# Proteome of human MCF7 breast cancer cells (1 to 517 of 8274)

Whole-cell lysate of the MCF7 human breast adenocarcinoma line, an oestrogen receptor-positive luminal model, digested with trypsin and LysC, fractionated by high-pH reversed-phase chromatography and measured by label-free LC-MS/MS. It was one of several common human cell lines profiled in depth.

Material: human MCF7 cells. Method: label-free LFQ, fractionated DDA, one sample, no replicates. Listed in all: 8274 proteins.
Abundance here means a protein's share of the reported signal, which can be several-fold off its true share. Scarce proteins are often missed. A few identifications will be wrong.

KRT8, Keratin, type II cytoskeletal 8	2.1%
KRT18, Keratin, type I cytoskeletal 18	1.7%
ACTB, Actin, cytoplasmic 1	1.2%
HSP90AB1, Heat shock protein HSP 90-beta	0.97%
HSPA8, Heat shock cognate 71 kDa protein	0.79%
FASN, Fatty acid synthase	0.78%
PLEC, Plectin	0.77%
AHNAK, Neuroblast differentiation-associated protein AHNAK	0.71%
GAPDH, Glyceraldehyde-3-phosphate dehydrogenase	0.68%
ALDOA, Fructose-bisphosphate aldolase A	0.67%
EEF1A1/EEF1A1P5, Elongation factor 1-alpha 1	0.62%
FLNA, Filamin-A	0.6%
TUBA1B, Tubulin alpha-1B chain	0.59%
EEF2, Elongation factor 2	0.58%
PKM, Pyruvate kinase PKM	0.54%
HSP90AA1, Heat shock protein HSP 90-alpha	0.5%
ENO1, Alpha-enolase	0.49%
HSPD1, 60 kDa heat shock protein, mitochondrial	0.49%
HSPB1, Heat shock protein beta-1	0.45%
TUBB4B, Tubulin beta-4B chain	0.44%
B4DE59, cDNA FLJ60424, highly similar to Junction plakoglobin	0.43%
PGK1, Phosphoglycerate kinase 1	0.43%
B4DR52, Histone H2B	0.41%
H4C1, Histone H4	0.39%
HNRNPA2B1, Heterogeneous nuclear ribonucleoproteins A2/B1	0.38%
HSPA1A/HSPA1B, Heat shock 70 kDa protein 1A	0.37%
KRT19, Keratin, type I cytoskeletal 19	0.37%
NCL, Nucleolin	0.36%
CLTC, Clathrin heavy chain 1	0.35%
ACTN4, Alpha-actinin-4	0.35%
LMNA, Prelamin-A/C	0.34%
HSP90B1, Endoplasmin	0.34%
H2AC18/H2AC20, Histone H2A type 2-A	0.33%
TPI1, Triosephosphate isomerase	0.33%
NPM1, Nucleophosmin	0.33%
HSPA5, Endoplasmic reticulum chaperone BiP	0.33%
G6PD, Glucose-6-phosphate 1-dehydrogenase	0.32%
SLC25A5, ADP/ATP translocase 2	0.32%
LDHA, L-lactate dehydrogenase A chain	0.3%
SLC3A2, Amino acid transporter heavy chain SLC3A2	0.3%
RPS27A, Ubiquitin-ribosomal protein eS31 fusion protein	0.29%
MTHFD1, C-1-tetrahydrofolate synthase, cytoplasmic	0.29%
P4HB, Protein disulfide-isomerase	0.28%
CFL1, Cofilin-1	0.28%
NME2, Nucleoside diphosphate kinase B	0.26%
MDH2, Malate dehydrogenase, mitochondrial	0.26%
PRKDC, DNA-dependent protein kinase catalytic subunit	0.26%
PRDX1, Peroxiredoxin-1	0.26%
PDIA4, Protein disulfide-isomerase A4	0.25%
HNRPK, Heterogeneous nuclear ribonucleoprotein K	0.25%
STIP1, Stress-induced-phosphoprotein 1	0.25%
HSPA9, Stress-70 protein, mitochondrial	0.25%
EPPK1, Epiplakin	0.25%
GANAB, Neutral alpha-glucosidase AB	0.24%
H1-2, Histone H1.2	0.24%
HNRNPM, Heterogeneous nuclear ribonucleoprotein M	0.24%
CANX, Calnexin	0.23%
ATP5F1B, ATP synthase F(1) complex subunit beta, mitochondrial	0.23%
CALR, Calreticulin	0.22%
FLNB, Filamin-B	0.22%
EEF1G, Elongation factor 1-gamma	0.22%
ANXA2/ANXA2P2, Annexin A2	0.22%
YWHAE, 14-3-3 protein epsilon	0.22%
HNRNPA1/HNRNPA1L2, Heterogeneous nuclear ribonucleoprotein A1	0.22%
ACTN1, Alpha-actinin-1	0.21%
PPIA, Peptidyl-prolyl cis-trans isomerase A	0.21%
DYNC1H1, Cytoplasmic dynein 1 heavy chain 1	0.21%
MYH9, Myosin-9	0.2%
FKBP4, Peptidyl-prolyl cis-trans isomerase FKBP4	0.2%
ATP5F1A, ATP synthase F(1) complex subunit alpha, mitochondrial	0.2%
HNRNPC, Heterogeneous nuclear ribonucleoprotein C	0.19%
YWHAZ, 14-3-3 protein zeta/delta	0.19%
TKT, Transketolase	0.19%
DKFZp686J1372, Epididymis luminal protein 189	0.19%
HNRNPU, Heterogeneous nuclear ribonucleoprotein U	0.19%
PDIA3, Protein disulfide-isomerase A3	0.19%
VCP, Transitional endoplasmic reticulum ATPase	0.18%
UBA1, Ubiquitin-like modifier-activating enzyme 1	0.18%
CCT2, T-complex protein 1 subunit beta	0.18%
DSP, Desmoplakin	0.18%
RPS3, Small ribosomal subunit protein uS3	0.17%
LRPPRC, Leucine-rich PPR motif-containing protein, mitochondrial	0.17%
EEF1D, Elongation factor 1-delta	0.17%
AARS1, Alanine--tRNA ligase, cytoplasmic	0.17%
ATP1A1, Sodium/potassium-transporting ATPase subunit alpha-1	0.17%
EIF4A1, Eukaryotic initiation factor 4A-I	0.17%
CCT8, T-complex protein 1 subunit theta	0.17%
DHX9, ATP-dependent RNA helicase A	0.17%
TUFM, Elongation factor Tu, mitochondrial	0.16%
RPS4X, Small ribosomal subunit protein eS4, X isoform	0.16%
B4DVJ0, Glucose-6-phosphate isomerase	0.16%
TOP1, DNA topoisomerase 1	0.16%
RPS3A, Small ribosomal subunit protein eS1	0.16%
RAN, GTP-binding nuclear protein Ran	0.15%
XRCC6, X-ray repair cross-complementing protein 6	0.15%
HYOU1, Hypoxia up-regulated protein 1	0.15%
LMNB1, Lamin-B1	0.15%
CCT4, T-complex protein 1 subunit delta	0.15%
KPNB1, Importin subunit beta-1	0.15%
PPIB, Peptidyl-prolyl cis-trans isomerase B	0.15%
PGAM1, Phosphoglycerate mutase 1	0.15%
RPN1, Dolichyl-diphosphooligosaccharide--protein glycosyltransferase subunit 1	0.14%
ILF3, Interleukin enhancer-binding factor 3	0.14%
EIF4G1, Eukaryotic translation initiation factor 4 gamma 1	0.14%
SPTAN1, Spectrin alpha chain, non-erythrocytic 1	0.14%
HNRNPL, Heterogeneous nuclear ribonucleoprotein L	0.14%
SERPINH1, Serpin H1	0.14%
TUBB, Tubulin beta chain	0.14%
ATIC, Bifunctional purine biosynthesis protein ATIC	0.14%
TRIM28, Transcription intermediary factor 1-beta	0.14%
PCBP1, Poly(rC)-binding protein 1	0.14%
RPL4, Large ribosomal subunit protein uL4	0.14%
CCT3, T-complex protein 1 subunit gamma	0.14%
H3C15, Histone H3.2	0.14%
GDI2, Rab GDP dissociation inhibitor beta	0.13%
RPL3, Large ribosomal subunit protein uL3	0.13%
HSPH1, Heat shock protein 105 kDa	0.13%
RACK1, Small ribosomal subunit protein RACK1	0.13%
XRCC5, X-ray repair cross-complementing protein 5	0.13%
PFKP, ATP-dependent 6-phosphofructokinase, platelet type	0.13%
RPL6, Large ribosomal subunit protein eL6	0.13%
PDIA6, Protein disulfide-isomerase A6	0.13%
SERBP1, SERPINE1 mRNA-binding protein 1	0.13%
PRKCSH, Glucosidase 2 subunit beta	0.12%
TRAP1, Heat shock protein 75 kDa, mitochondrial	0.12%
HNRNPH1, Heterogeneous nuclear ribonucleoprotein H	0.12%
PABPC1/PABPC3, Polyadenylate-binding protein 1	0.12%
IQGAP1, Ras GTPase-activating-like protein IQGAP1	0.12%
CALM3/CALM2/CALM1, Calmodulin-3	0.12%
CCT5, T-complex protein 1 subunit epsilon	0.12%
PEBP1, Phosphatidylethanolamine-binding protein 1	0.12%
HMGB1/HMGB1P1, High mobility group protein B1	0.12%
AHCY, Adenosylhomocysteinase	0.12%
ANXA5, Annexin A5	0.12%
B2RDE8, cDNA, FLJ96580, highly similar to Homo sapiens hepatoma-derived growth factor (high-mobility group protein 1-like) (HDGF), mRNA	0.12%
SFPQ, Splicing factor, proline- and glutamine-rich	0.12%
RPS2, Small ribosomal subunit protein uS5	0.12%
EIF3B, Eukaryotic translation initiation factor 3 subunit B	0.11%
EIF5A/EIF5AL1, Eukaryotic translation initiation factor 5A-1	0.11%
DDX17, Probable ATP-dependent RNA helicase DDX17	0.11%
VDAC1, Non-selective voltage-gated ion channel VDAC1	0.11%
ACLY, ATP-citrate synthase	0.11%
PA2G4, Proliferation-associated protein 2G4	0.11%
VIM, Vimentin	0.11%
RPL10A, Large ribosomal subunit protein uL1	0.11%
RPSA, Small ribosomal subunit protein uS2	0.11%
PFN1, Profilin-1	0.11%
SYNCRIP, Heterogeneous nuclear ribonucleoprotein Q	0.11%
SNRNP200, U5 small nuclear ribonucleoprotein 200 kDa helicase	0.11%
HSPA4, Heat shock 70 kDa protein 4	0.11%
ASS1, Argininosuccinate synthase	0.11%
TAGLN2, Transgelin-2	0.11%
HNRNPR, Heterogeneous nuclear ribonucleoprotein R	0.11%
PRDX2, Peroxiredoxin-2	0.11%
CCT7, T-complex protein 1 subunit eta	0.11%
CLIC1, Chloride intracellular channel protein 1	0.11%
DDX5, Probable ATP-dependent RNA helicase DDX5	0.1%
DDX39B, Spliceosome RNA helicase DDX39B	0.1%
PHGDH, D-3-phosphoglycerate dehydrogenase	0.1%
RPL5, Large ribosomal subunit protein uL18	0.1%
CTSD, Cathepsin D	0.1%
SND1, Staphylococcal nuclease domain-containing protein 1	0.1%
RPL7, Large ribosomal subunit protein uL30	0.1%
YWHAB, 14-3-3 protein beta/alpha	0.1%
KARS1, Lysine--tRNA ligase	0.1%
RPL13, Large ribosomal subunit protein eL13	0.1%
NONO, Non-POU domain-containing octamer-binding protein	0.1%
RPL7A, Large ribosomal subunit protein eL8	0.1%
SET, Protein SET	0.1%
PHB1, Prohibitin 1	0.1%
RPLP2, Large ribosomal subunit protein P2	0.099%
H1-5, Histone H1.5	0.099%
EPRS1, Bifunctional glutamate/proline--tRNA ligase	0.098%
RPL12, Large ribosomal subunit protein uL11	0.098%
KHSRP, Far upstream element-binding protein 2	0.097%
PSME1, Proteasome activator complex subunit 1	0.097%
LGALS1, Galectin-1	0.097%
MATR3, Matrin-3	0.097%
TXN, Thioredoxin	0.097%
S100A11, Protein S100-A11	0.097%
SHMT2, Serine hydroxymethyltransferase, mitochondrial	0.096%
SFN, 14-3-3 protein sigma	0.096%
PSMD2, 26S proteasome non-ATPase regulatory subunit 2	0.096%
GCN1, Stalled ribosome sensor GCN1	0.096%
YBX1, Y-box-binding protein 1	0.095%
COPA, Coatomer subunit alpha	0.094%
MCM6, DNA replication licensing factor MCM6	0.094%
RPLP0, Large ribosomal subunit protein uL10	0.093%
CTTN, Src substrate cortactin	0.093%
MCM3, DNA replication licensing factor MCM3	0.092%
NUMA1	0.092%
TCP1, T-complex protein 1 subunit alpha	0.092%
NHERF1, Na(+)/H(+) exchange regulatory cofactor NHE-RF1	0.091%
PTMA, Prothymosin alpha	0.091%
RPS9, Small ribosomal subunit protein uS4	0.09%
RPS18, Small ribosomal subunit protein uS13	0.088%
CSDE1, Cold shock domain-containing protein E1	0.088%
PPP1CA, Serine/threonine-protein phosphatase PP1-alpha catalytic subunit	0.087%
RPS5, Small ribosomal subunit protein uS7	0.087%
TALDO1, Transaldolase	0.087%
RPS8, Small ribosomal subunit protein eS8	0.087%
RBBP7, Histone-binding protein RBBP7	0.087%
EIF3A, Eukaryotic translation initiation factor 3 subunit A	0.086%
PRDX6, Peroxiredoxin-6	0.086%
CAND1, Cullin-associated NEDD8-dissociated protein 1	0.086%
CCT6A, T-complex protein 1 subunit zeta	0.086%
UGDH, UDP-glucose 6-dehydrogenase	0.085%
RPL17, Large ribosomal subunit protein uL22	0.085%
RPS19, Small ribosomal subunit protein eS19	0.085%
CAD, Multifunctional protein CAD	0.084%
KTN1, Kinectin	0.084%
PARK7, Parkinson disease protein 7	0.084%
DDX3X, ATP-dependent RNA helicase DDX3X	0.084%
PRPF8, Pre-mRNA-processing-splicing factor 8	0.083%
HDLBP, Vigilin	0.083%
CSE1L, Exportin-2	0.083%
RPL18, Large ribosomal subunit protein eL18	0.082%
TFRC, Transferrin receptor protein 1	0.082%
SSB, Lupus La protein	0.081%
PARP1, Poly [ADP-ribose] polymerase 1	0.081%
CALU, Calumenin	0.08%
PTBP1, Polypyrimidine tract-binding protein 1	0.08%
RPL8, Large ribosomal subunit protein uL2	0.08%
TMSB4X, Thymosin beta-4	0.08%
B4DKR1, MICOS complex subunit MIC60	0.08%
SF3B1, Splicing factor 3B subunit 1	0.079%
HNRNPAB, Heterogeneous nuclear ribonucleoprotein A/B	0.078%
PPP2R1A, Serine/threonine-protein phosphatase 2A 65 kDa regulatory subunit A alpha isoform	0.077%
EIF2S1, Eukaryotic translation initiation factor 2 subunit 1	0.077%
RPS25, Small ribosomal subunit protein eS25	0.077%
MCM4, DNA replication licensing factor MCM4	0.077%
DARS1, Aspartate--tRNA ligase, cytoplasmic	0.077%
GOT2, Aspartate aminotransferase, mitochondrial	0.076%
ARF1, ADP-ribosylation factor 1	0.076%
VARS1, Valine--tRNA ligase	0.076%
RPS16, Small ribosomal subunit protein uS9	0.076%
RPS12, Small ribosomal subunit protein eS12	0.076%
NAMPT, Nicotinamide phosphoribosyltransferase	0.076%
RAB7A, Ras-related protein Rab-7a	0.076%
NPEPPS, Puromycin-sensitive aminopeptidase	0.075%
SF3B3, Splicing factor 3B subunit 3	0.075%
RPL27A, Large ribosomal subunit protein uL15	0.075%
CRABP2, Cellular retinoic acid-binding protein 2	0.074%
HSPE1-MOB4, 10 kDa heat shock protein, mitochondrial	0.074%
NASP, Nuclear autoantigenic sperm protein	0.074%
DDB1, DNA damage-binding protein 1	0.074%
MIF, Macrophage migration inhibitory factor	0.074%
IDH2, Isocitrate dehydrogenase [NADP], mitochondrial	0.074%
IMPDH2, Inosine-5'-monophosphate dehydrogenase 2	0.073%
RPS11, Small ribosomal subunit protein uS17	0.073%
RARS1, Arginine--tRNA ligase, cytoplasmic	0.073%
AHSA1, Activator of 90 kDa heat shock protein ATPase homolog 1	0.073%
PSMA1, Proteasome subunit alpha type-1	0.073%
HK1, Hexokinase-1	0.073%
MCM2, DNA replication licensing factor MCM2	0.073%
RPL11, Large ribosomal subunit protein uL5	0.073%
SEPT9, SEPT9 protein	0.072%
MSN, Moesin	0.072%
RAD23B, UV excision repair protein RAD23 homolog B	0.071%
HNRNPA3, Heterogeneous nuclear ribonucleoprotein A3	0.071%
RPL26, Large ribosomal subunit protein uL24	0.071%
IARS1, Isoleucine--tRNA ligase, cytoplasmic	0.071%
RPL23A, Large ribosomal subunit protein uL23	0.071%
EIF4B, Eukaryotic translation initiation factor 4B	0.071%
KRT86, Keratin, type II cuticular Hb6	0.07%
SPTBN1, Spectrin beta chain, non-erythrocytic 1	0.07%
PRDX5, Peroxiredoxin-5, mitochondrial	0.07%
EEF1B2, Elongation factor 1-beta	0.07%
PSMA5, Proteasome subunit alpha type-5	0.07%
TMPO, Lamina-associated polypeptide 2, isoform alpha	0.07%
A0A384N6B9, Epididymis secretory sperm binding protein	0.07%
PSMC2, 26S proteasome regulatory subunit 7	0.069%
ATP2A2, Sarcoplasmic/endoplasmic reticulum calcium ATPase 2	0.069%
GSN, Gelsolin	0.069%
MYH14, Myosin-14	0.069%
TPR, Nucleoprotein TPR	0.068%
RRBP1, Ribosome-binding protein 1	0.068%
KRT14, Keratin, type I cytoskeletal 14	0.068%
DDX21, Nucleolar RNA helicase 2	0.068%
EIF2S2, Eukaryotic translation initiation factor 2 subunit 2	0.067%
CBR1, Carbonyl reductase [NADPH] 1	0.067%
RPS6, Small ribosomal subunit protein eS6	0.067%
PPA1, Inorganic pyrophosphatase	0.067%
YARS1, Tyrosine--tRNA ligase, cytoplasmic	0.066%
NUDC, Nuclear migration protein nudC	0.066%
FBP1, Fructose-1,6-bisphosphatase 1	0.066%
PLS3, Plastin-3	0.066%
COPB1, Coatomer subunit beta	0.065%
UQCRC1, Cytochrome b-c1 complex subunit 1, mitochondrial	0.065%
CS, Citrate synthase, mitochondrial	0.065%
VDAC2, Non-selective voltage-gated ion channel VDAC2	0.065%
HSD17B10, 3-hydroxyacyl-CoA dehydrogenase type-2	0.065%
CTNNA1, Catenin alpha-1	0.065%
VCL, Vinculin	0.065%
GART, Trifunctional purine biosynthetic protein adenosine-3	0.065%
HADHA, Trifunctional enzyme subunit alpha, mitochondrial	0.065%
RPL15, Large ribosomal subunit protein eL15	0.065%
PSMD11, 26S proteasome non-ATPase regulatory subunit 11	0.065%
RAB11B, Ras-related protein Rab-11B	0.064%
SF3B2, Splicing factor 3B subunit 2	0.064%
COMT, Catechol O-methyltransferase	0.064%
SRSF1, Serine/arginine-rich splicing factor 1	0.064%
AP1B1, AP-1 complex subunit beta-1	0.064%
PAICS, Bifunctional phosphoribosylaminoimidazole carboxylase/phosphoribosylaminoimidazole succinocarboxamide synthetase	0.064%
RPL10, Ribosomal protein L10	0.064%
PHB2, Prohibitin-2	0.063%
RSL1D1, Ribosomal L1 domain-containing protein 1	0.063%
TPM4, Tropomyosin alpha-4 chain	0.063%
GNB2, Guanine nucleotide-binding protein G(I)/G(S)/G(T) subunit beta-2	0.063%
PRDX4, Peroxiredoxin-4	0.063%
HNRNPF, Heterogeneous nuclear ribonucleoprotein F	0.062%
RPS14, Small ribosomal subunit protein uS11	0.062%
PPL, Periplakin	0.062%
ACO2, Aconitate hydratase, mitochondrial	0.062%
HNRNPD, Heterogeneous nuclear ribonucleoprotein D0	0.062%
ACTC1/ACTA1, Actin, alpha cardiac muscle 1	0.061%
YWHAQ, 14-3-3 protein theta	0.061%
PYGB, Glycogen phosphorylase, brain form	0.061%
CHD4, Chromodomain-helicase-DNA-binding protein 4	0.061%
CAP1, Adenylyl cyclase-associated protein 1	0.061%
PTGES3, Prostaglandin E synthase 3	0.06%
SLC25A24, Mitochondrial adenyl nucleotide antiporter SLC25A24	0.06%
HNRNPUL2, Heterogeneous nuclear ribonucleoprotein U-like protein 2	0.06%
ALDH18A1, Delta-1-pyrroline-5-carboxylate synthase	0.06%
B4E0X8, Far upstream element-binding protein 1	0.06%
BLVRB, Flavin reductase (NADPH)	0.06%
AIFM1, Apoptosis-inducing factor 1, mitochondrial	0.06%
UQCRC2, Cytochrome b-c1 complex subunit 2, mitochondrial	0.06%
HUWE1, E3 ubiquitin-protein ligase HUWE1	0.06%
ANP32A, Acidic leucine-rich nuclear phosphoprotein 32 family member A	0.06%
KIF5B, Kinesin-1 heavy chain	0.06%
LMAN2, Vesicular integral-membrane protein VIP36	0.06%
HSPE1, 10 kDa heat shock protein, mitochondrial	0.06%
EZR, Ezrin	0.06%
SRRM2, Serine/arginine repetitive matrix protein 2	0.059%
EFTUD2, 116 kDa U5 small nuclear ribonucleoprotein component	0.059%
PAK2, Serine/threonine-protein kinase PAK 2	0.059%
PGD, 6-phosphogluconate dehydrogenase, decarboxylating	0.059%
BASP1, Brain acid soluble protein 1	0.059%
PSMA3, Proteasome subunit alpha type-3	0.059%
RCN1, Reticulocalbin-1	0.059%
SEC22B, Vesicle-trafficking protein SEC22b	0.058%
RBMX, RNA-binding motif protein, X chromosome	0.058%
RPS13, Small ribosomal subunit protein uS15	0.058%
RUVBL1, RuvB-like 1	0.058%
RPL27, Large ribosomal subunit protein eL27	0.058%
MYOF, Myoferlin	0.058%
TLN1, Talin-1	0.058%
PSMD1, 26S proteasome non-ATPase regulatory subunit 1	0.058%
B4DH52, General transcription factor II-I	0.058%
EIF2S3/EIF2S3B, Eukaryotic translation initiation factor 2 subunit 3	0.057%
DBI, Acyl-CoA-binding protein	0.057%
LRRC59, Leucine-rich repeat-containing protein 59	0.057%
EIF3C/EIF3CL, Eukaryotic translation initiation factor 3 subunit C	0.057%
MCM7, DNA replication licensing factor MCM7	0.057%
PYGL, Glycogen phosphorylase, liver form	0.056%
DHX15, ATP-dependent RNA helicase DHX15	0.056%
RPS20, Small ribosomal subunit protein uS10	0.056%
PCNA, Proliferating cell nuclear antigen	0.056%
RPL19, Large ribosomal subunit protein eL19	0.056%
TARS1, Threonine--tRNA ligase 1, cytoplasmic	0.056%
EIF4H, Eukaryotic translation initiation factor 4H	0.055%
S100A6, Protein S100-A6	0.055%
S100A16, Protein S100-A16	0.055%
DUT, Deoxyuridine 5'-triphosphate nucleotidohydrolase, mitochondrial	0.055%
G3BP1, Ras GTPase-activating protein-binding protein 1	0.055%
MACROH2A1, Core histone macro-H2A.1	0.055%
CAPZB, F-actin-capping protein subunit beta	0.055%
OLA1, Obg-like ATPase 1	0.055%
CSTB, Cystatin-B	0.055%
MAP4, Microtubule-associated protein	0.055%
EEF1A2, Elongation factor 1-alpha 2	0.055%
ACTR3, Actin-related protein 3	0.055%
MCM5, DNA replication licensing factor MCM5	0.054%
SRSF2, Serine/arginine-rich splicing factor 2	0.054%
WARS1, Tryptophan--tRNA ligase, cytoplasmic	0.054%
OTUB1, Ubiquitin thioesterase OTUB1	0.054%
SOD1, Superoxide dismutase [Cu-Zn]	0.054%
RBM14, RNA-binding protein 14	0.054%
RNH1, Ribonuclease inhibitor	0.054%
CAPN1, Calpain-1 catalytic subunit	0.053%
RAB1B, Ras-related protein Rab-1B	0.053%
ETFA, Electron transfer flavoprotein subunit alpha, mitochondrial	0.053%
TBCA, Tubulin-specific chaperone A	0.053%
RPL18A, Large ribosomal subunit protein eL20	0.053%
H2AZ2/H2AZ1, Histone H2A.V	0.053%
COPG1, Coatomer subunit gamma-1	0.053%
RPL23, Large ribosomal subunit protein uL14	0.053%
RANBP1, Ran-specific GTPase-activating protein	0.053%
DDX1, ATP-dependent RNA helicase DDX1	0.053%
COPB2, Coatomer subunit beta'	0.053%
SLC7A5, Large neutral amino acids transporter small subunit 1	0.053%
GMPS, GMP synthase [glutamine-hydrolyzing]	0.053%
HPRT1, Hypoxanthine-guanine phosphoribosyltransferase	0.052%
PSMC4, 26S proteasome regulatory subunit 6B	0.052%
BANF1, Barrier-to-autointegration factor	0.052%
EIF5B, Eukaryotic translation initiation factor 5B	0.052%
SNRNP70, U1 small nuclear ribonucleoprotein 70 kDa	0.052%
EIF3I, Eukaryotic translation initiation factor 3 subunit I	0.052%
RTCB, RNA-splicing ligase RtcB homolog	0.051%
XPO1, Exportin-1	0.051%
ANXA6, Annexin	0.051%
ANP32B, Acidic leucine-rich nuclear phosphoprotein 32 family member B	0.051%
SUPT16H, FACT complex subunit SPT16	0.051%
NOP56, Nucleolar protein 56	0.051%
PDCD6IP, Programmed cell death 6-interacting protein	0.051%
BAG3, BAG family molecular chaperone regulator 3	0.05%
LGALS3, Galectin-3	0.05%
DLD, Dihydrolipoyl dehydrogenase, mitochondrial	0.05%
Q53FT8, Proteasome subunit beta type	0.05%
ERH, Enhancer of rudimentary homolog	0.05%
MAT2A, S-adenosylmethionine synthase isoform type-2	0.05%
FBL, rRNA 2'-O-methyltransferase fibrillarin	0.05%
CORO1B, Coronin-1B	0.049%
CLTB, Clathrin light chain B	0.049%
APEX1, DNA repair nuclease/redox regulator APEX1	0.049%
GARS1, Glycine--tRNA ligase	0.049%
GLUD1, Glutamate dehydrogenase 1, mitochondrial	0.049%
YWHAG, 14-3-3 protein gamma	0.049%
PRPF19, Pre-mRNA-processing factor 19	0.049%
RPS15A, Small ribosomal subunit protein uS8	0.049%
FARSB, Phenylalanine--tRNA ligase beta subunit	0.049%
TXNDC5, Thioredoxin domain-containing protein 5	0.048%
USP5, Ubiquitin carboxyl-terminal hydrolase 5	0.048%
PKP3, Plakophilin-3	0.048%
MDH1, Malate dehydrogenase, cytoplasmic	0.048%
PSMC6, 26S proteasome regulatory subunit 10B	0.048%
RDX, Radixin	0.048%
RPS17, Small ribosomal subunit protein eS17	0.048%
USP7, Ubiquitin carboxyl-terminal hydrolase 7	0.048%
WDR1, WD repeat-containing protein 1	0.048%
RPL24, Large ribosomal subunit protein eL24	0.048%
EIF3L, Eukaryotic translation initiation factor 3 subunit L	0.047%
GFPT1, Glutamine--fructose-6-phosphate aminotransferase [isomerizing] 1	0.047%
SRSF7, Serine/arginine-rich splicing factor 7	0.047%
FABP5, Fatty acid-binding protein 5	0.047%
GSPT1, Eukaryotic peptide chain release factor GTP-binding subunit ERF3A	0.047%
SMARCA5, SWI/SNF-related matrix-associated actin-dependent regulator of chromatin subfamily A member 5	0.047%
ERP44, Endoplasmic reticulum resident protein 44	0.047%
PSMA7, Proteasome subunit alpha type-7	0.047%
RPS21, Small ribosomal subunit protein eS21	0.047%
LUC7L2, Luc7-like protein	0.047%
ASNS, Asparagine synthetase [glutamine-hydrolyzing]	0.046%
PSMC1, 26S proteasome regulatory subunit 4	0.046%
ARHGDIA, Rho GDP-dissociation inhibitor 1	0.046%
PCK2, Phosphoenolpyruvate carboxykinase [GTP], mitochondrial	0.046%
RPL14, Large ribosomal subunit protein eL14	0.046%
FEN1, Flap endonuclease 1	0.046%
CRIP2, Cysteine-rich protein 2	0.046%
H2BC3, Histone H2B type 1-B	0.046%
RUVBL2, RuvB-like 2	0.045%
PSMC3, 26S proteasome regulatory subunit 6A	0.045%
PCMT1, Protein-L-isoaspartate(D-aspartate) O-methyltransferase	0.045%
ALDOC, Fructose-bisphosphate aldolase C	0.045%
EIF5, Eukaryotic translation initiation factor 5	0.045%
UPF1, Regulator of nonsense transcripts 1	0.045%
TRIP6, Thyroid receptor-interacting protein 6	0.045%
NACA, Nascent polypeptide-associated complex subunit alpha, muscle-specific form	0.045%
MKI67, Proliferation marker protein Ki-67	0.045%
PSMD6, 26S proteasome non-ATPase regulatory subunit 6	0.045%
ETFB, Electron transfer flavoprotein subunit beta	0.045%
ERP29, Endoplasmic reticulum resident protein 29	0.044%
RPL34, Large ribosomal subunit protein eL34	0.044%
SRSF3, Serine/arginine-rich splicing factor 3	0.044%
DNAJA1, DnaJ homolog subfamily A member 1	0.044%
ARPC2, Actin-related protein 2/3 complex subunit 2	0.044%
BCAP31, B-cell receptor-associated protein 31	0.044%
SPTBN2, Spectrin beta chain, non-erythrocytic 2	0.044%
UBE2N/UBE2NL, Ubiquitin-conjugating enzyme E2 N	0.044%
SNRPD2, Small nuclear ribonucleoprotein Sm D2	0.044%
PAFAH1B3, Platelet-activating factor acetylhydrolase IB subunit alpha1	0.044%
ESYT1, Extended synaptotagmin-1	0.044%
DSTN, Destrin	0.044%
PSMB5, Proteasome subunit beta type-5	0.044%
CAPZA1, F-actin-capping protein subunit alpha-1	0.043%
RANBP2, E3 SUMO-protein ligase RanBP2	0.043%
CYB5R3, NADH-cytochrome b5 reductase 3	0.043%
LXN, Latexin	0.043%
RPS28, Small ribosomal subunit protein eS28	0.043%
SEC31A, Protein transport protein Sec31A	0.043%
DDX6, Probable ATP-dependent RNA helicase DDX6	0.043%
VAPB, Vesicle-associated membrane protein-associated protein B/C	0.043%
PSMD13, 26S proteasome non-ATPase regulatory subunit 13	0.043%
IPO5, Importin-5	0.043%
DLST, Dihydrolipoyllysine-residue succinyltransferase component of 2-oxoglutarate dehydrogenase complex, mitochondrial	0.043%
DIAPH1, Protein diaphanous homolog 1	0.042%
IPO4, Importin-4	0.042%
FKBP3, Peptidyl-prolyl cis-trans isomerase FKBP3	0.042%
ST13/ST13P5, Hsc70-interacting protein	0.042%
ECHS1, Enoyl-CoA hydratase, mitochondrial	0.042%
FDXR, NADPH:adrenodoxin oxidoreductase, mitochondrial	0.042%
NAP1L1, Nucleosome assembly protein 1-like 1	0.042%
SSRP1, FACT complex subunit SSRP1	0.042%
PSMA6, Proteasome subunit alpha type-6	0.042%
ABCE1, ATP-binding cassette sub-family E member 1	0.042%
ALYREF, THO complex subunit 4	0.042%
ILF2, Interleukin enhancer-binding factor 2	0.042%
RPL31, Large ribosomal subunit protein eL31	0.042%
HMGN1, Non-histone chromosomal protein HMG-14	0.042%
PUF60, Poly(U)-binding-splicing factor PUF60	0.041%
CACYBP, Calcyclin-binding protein	0.041%
HSD17B4, Peroxisomal multifunctional enzyme type 2	0.041%
RPL9, Large ribosomal subunit protein uL6	0.041%
PGRMC1, Membrane-associated progesterone receptor component 1	0.041%
HNRNPH3, Heterogeneous nuclear ribonucleoprotein H3	0.041%
PEDS1-UBE2V1, HCG2044781	0.04%
SDHA, Succinate dehydrogenase [ubiquinone] flavoprotein subunit, mitochondrial	0.04%
PAPSS2, Bifunctional 3'-phosphoadenosine 5'-phosphosulfate synthase 2	0.04%
STRAP, Serine-threonine kinase receptor-associated protein	0.04%
CKAP4, Cytoskeleton-associated protein 4	0.04%
RANGAP1, Ran GTPase-activating protein 1	0.04%
NARS1, Asparagine--tRNA ligase, cytoplasmic	0.04%
GEMIN5, Gem-associated protein 5	0.04%
SF3A1, Splicing factor 3A subunit 1	0.04%
CDC37, Hsp90 co-chaperone Cdc37	0.04%
HADHB, Trifunctional enzyme subunit beta, mitochondrial	0.04%
SFXN1, Sideroflexin-1	0.04%

The simple-epithelial keratins KRT8 and KRT18 head the list, with KRT19 also high, as expected for a luminal breast cancer line. Vimentin does not appear among the most abundant proteins, and lipogenic fatty acid synthase ranks near the top.